**Changes in acidic phospholipids of mouse bone marrow-derived macrophages stimulated with LPS plus IFNγ**

Bone marrow-derived macrophages from mice were stimulated for 24 h with lipopolysaccharide and interferon-γ and compared with unstimulated cells. This combination drives classical, M1-like inflammatory activation. Lipids were analysed by reversed-phase LC-MS/MS in negative-ion mode, which covers phosphatidylinositol, phosphatidylglycerol, phosphatidic acid, phosphatidylserine and cardiolipin.

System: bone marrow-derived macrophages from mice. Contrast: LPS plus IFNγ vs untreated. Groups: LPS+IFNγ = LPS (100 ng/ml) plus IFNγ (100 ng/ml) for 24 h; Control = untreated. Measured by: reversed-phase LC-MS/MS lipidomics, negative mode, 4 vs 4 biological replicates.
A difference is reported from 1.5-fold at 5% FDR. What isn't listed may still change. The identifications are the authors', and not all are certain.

Of 233 compounds tested, 74 were higher and 74 lower in “LPS+IFNγ” than in “Control”.

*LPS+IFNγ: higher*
PE 14:0_16:0: 21-fold; PG 18:2_18:2: 21-fold; CL 17:1_18:2_18:2_18:2: 20-fold; PI 14:1_18:0: 15-fold; PG 18:1_18:2: 12-fold; CL 18:2_18:2_18:2_16:1: 11-fold; PI 18:1_20:3: 11-fold; PE 20:1_18:1: 10-fold; PI 16:0_20:3: 9.9-fold.
CL 18:2_18:2_18:2_18:2: 9.8-fold; PG 16:1_18:1: 7.8-fold; PE 16:0_14:0: 7.6-fold; PG 17:0_18:1: 6.8-fold; PE 18:1_18:2: 5.8-fold; CL 18:2_18:2_18:2_20:3: 5-fold; PI 18:1_18:2: 4.9-fold; CL 18:2_18:1_18:2_18:2: 4.9-fold; PA 16:0_18:2: 4.8-fold.
PG 18:1_20:3: 4.8-fold; CL 18:2_18:2_18:2_20:4: 4.7-fold; CL 16:1_18:1_18:2_18:2: 4.6-fold; PE 19:0_22:4: 4.5-fold; PG 16:1_22:6: 4.5-fold; PE 17:0_22:5: 4.3-fold; PG 18:1_20:2: 4.1-fold; CL 18:1_18:2_18:2_20:5: 3.9-fold; PG 20:1_18:1: 3.8-fold.
CL 20:5_18:1_16:1_18:2: 3.8-fold; PI 18:0_20:2: 3.8-fold; PE 18:0_16:1: 3.7-fold; PI 16:0_18:2: 3.6-fold; PI 16:0_20:5: 3.6-fold; PI 18:0_20:3: 3.5-fold; CL 18:1_16:1_16:1_18:2: 3.4-fold; PG 22:5_18:2: 3.3-fold; PG 16:0_22:6: 3.3-fold.
PE 17:0_22:4: 3.2-fold; PE 16:0_18:1: 3.2-fold; PG 18:1_22:6: 3.2-fold; CL 18:2_20:3_18:2_18:1: 3.1-fold; PE 18:1_22:5: 3.1-fold; PI 16:1_20:4: 3.1-fold; PG 22:4_18:2: 3.1-fold; PI 18:0_22:3: 2.9-fold; PA 18:1_18:1: 2.9-fold.
PE 18:1_22:4: 2.8-fold; PA 20:0_20:4: 2.5-fold; PG 18:1_22:5: 2.4-fold; PI 16:1_17:0: 2.4-fold; PG 18:1_22:3: 2.4-fold; PE 16:0_22:5: 2.3-fold; PE O-16:1_21:1: 2.2-fold; PI 17:0_20:3: 2.1-fold; PS 18:2_20:2: 2.1-fold.
PI 16:0_16:1: 2.1-fold; PE O-18:2_14:0: 2.1-fold; PE 18:1_20:4: 2.1-fold; PI 18:2_20:4: 2-fold; PI 18:1_22:4: 1.9-fold; PI 16:0_22:6: 1.9-fold; PI 18:1_20:4: 1.9-fold; PE O-16:1_20:5: 1.9-fold; PI 18:1_18:1: 1.8-fold.
PI 18:0_18:2: 1.8-fold; PI 17:0_22:4: 1.8-fold; PE O-18:1_22:1: 1.8-fold; PE O-16:0_18:1: 1.8-fold; PS 18:0_18:3: 1.7-fold; PS 15:0_16:0: 1.7-fold; PE 16:0_22:4: 1.7-fold; PI 17:0_20:4: 1.7-fold; CL 18:2_18:1_20:4_18:2: 1.6-fold.
PG 18:1_14:0: 1.6-fold; PA 18:0_18:2: 1.5-fold.

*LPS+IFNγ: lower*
PI 20:4_20:4: 33-fold; PI 22:4_20:4: 14-fold; PI 22:5_20:4: 13-fold; PI O-18:0_22:5: 12-fold; PA 16:0_24:2: 12-fold; PI O-18:0_18:0: 12-fold; PE O-18:1_16:0: 9.7-fold; PA 22:1_20:4: 8.4-fold; PS 17:0_22:4: 7.9-fold; PI O-18:0_20:4: 7.3-fold; PG 18:0_20:4: 7.2-fold; PG 20:4_20:4: 7-fold; LPI O-18:0: 6.5-fold; PE O-18:0_16:0: 6.4-fold; PI O-18:1_22:6: 6.3-fold; PI O-18:1_20:4: 6.3-fold; PA O-18:0_20:4: 5.9-fold; PI O-18:0_22:4: 5.7-fold; PS O-16:0_16:0: 5.6-fold; PI O-18:0_20:2: 5.6-fold; CL 18:1_16:0_16:0_18:1: 5.5-fold; PI O-16:2_20:4: 5.3-fold; PI O-18:0_22:6: 5.1-fold; PA 24:2_20:4: 4.8-fold; PI O-18:2_20:4: 4.7-fold; LPE 24:1: 4.6-fold; PI O-18:1_22:5: 4.6-fold.
LPA 18:0: 4.6-fold; PI O-16:0_22:6: 4.6-fold; PI O-16:0_20:4: 4.5-fold; PI O-18:0_20:3: 4.4-fold; PI O-16:0_20:3: 4.4-fold; PI O-18:1_22:4: 4.1-fold; PG 19:1_20:4: 4-fold; PA 16:0_20:4: 4-fold; LPE O-16:0: 3.9-fold; PG 22:4_20:4: 3.9-fold; CL 18:1_16:0_18:1_18:1: 3.8-fold; PI O-16:0_22:4: 3.8-fold; PI O-18:1_22:3: 3.7-fold; PA 25:1_18:1: 3.7-fold; PE O-20:0_20:4: 3.5-fold; PS 16:0_20:4: 3.5-fold; LPE O-20:0: 3.4-fold; LPG 18:0: 3.1-fold; PE O-18:0_20:4: 3-fold; PG 18:1_20:4: 2.9-fold; PS O-18:1_20:4: 2.9-fold; PG 20:1_20:4: 2.9-fold; PS O-16:0_22:4: 2.8-fold; PS O-18:0_22:5: 2.7-fold; PI O-18:0_22:3: 2.6-fold; PI 20:3_20:4: 2.6-fold; PA 18:2_21:1: 2.5-fold.
PS O-18:0_16:0: 2.5-fold; PS O-18:0_22:4: 2.4-fold; LPI 18:0: 2.4-fold; PA 19:0_22:4: 2.4-fold; PS 18:0_20:4: 2.3-fold; LPE O-16:1: 2.3-fold; PS O-16:0_20:4: 2.2-fold; PA 18:0_16:0: 2.2-fold; CL 16:0_18:1_18:1_18:2: 2.2-fold; LPE O-18:1: 2.2-fold; PE O-20:1_16:0: 2.1-fold; LPE 20:0: 2-fold; CL 18:1_18:1_18:1_18:1: 2-fold; PE 16:0_20:4: 1.9-fold; PI O-16:0_22:3: 1.9-fold; PS O-16:1_20:4: 1.7-fold; PS 18:0_18:0: 1.7-fold; PE 18:0_16:0: 1.5-fold; PE O-18:0_22:4: 1.5-fold; PE O-18:1_22:4: 1.5-fold.

Linoleate-rich cardiolipins and linoleate-containing phosphatidylglycerols rise, along with several phosphatidylinositols carrying shorter or less unsaturated chains. Polyunsaturated and ether-linked phosphatidylinositols such as PI 20:4_20:4, PI 22:4_20:4 and PI O-18:0_20:4 fall sharply, fitting remodelling of arachidonate-bearing phospholipid pools on activation.